ttc-37 (TeTratriCopeptide repeat domain protein related), Caenorhabditis elegans [Q9BKR2]

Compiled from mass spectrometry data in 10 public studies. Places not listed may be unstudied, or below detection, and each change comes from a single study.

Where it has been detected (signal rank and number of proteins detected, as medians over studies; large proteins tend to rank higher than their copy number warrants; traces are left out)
- gonad — rank 840 of 2700 (1 study)
- young adult — rank 1300 of 5200 (2 studies, 1000 to 1600)
- whole animal — rank 2000 of 5500 (2 studies, 1800 to 2100)
- whole organism — rank 3100 of 4900 (2 studies, 2800 to 3300)

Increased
- whole adult C. elegans worms | day 15 vs day 1 of adulthood, wild type | 3.3× (n=4)

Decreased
- whole L1 larvae of Caenorhabditis elegans (wild type N2) | UV-B (60 mJ/cm2, 6 h) vs mock treatment | 1.7× (n=5)
- whole L1 larvae of Caenorhabditis elegans lin-52(n771) mutants | UV-B (60 mJ/cm2, 6 h) vs mock treatment | 1.7× (n=5)
- whole adult C. elegans worms | daf-2(e1370) vs wild type, both at day 15 of adulthood | 85× (n=4)

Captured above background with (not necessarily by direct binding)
- antiserum co-immunoprecipitations from lysate of mixed-stage Caenorhabditis elegans worms | Sip1 pull-down vs pre-immune serum control, at 20 °C | quantified only in Sip1 20 °C (n=3)
- antiserum co-immunoprecipitations from lysate of mixed-stage Caenorhabditis elegans worms | Hsp16.2 pull-down vs pre-immune serum control, at 20 °C | quantified only in Hsp16.2 20 °C (n=3)
- antiserum co-immunoprecipitations from lysate of mixed-stage Caenorhabditis elegans worms | Hsp16.2 pull-down vs pre-immune serum control, at 37 °C | quantified only in Hsp16.2 37 °C (n=3)

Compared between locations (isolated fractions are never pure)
- Caenorhabditis elegans | gonad vs intestine, tissue pooled from five worms | 6.5× higher (n=4)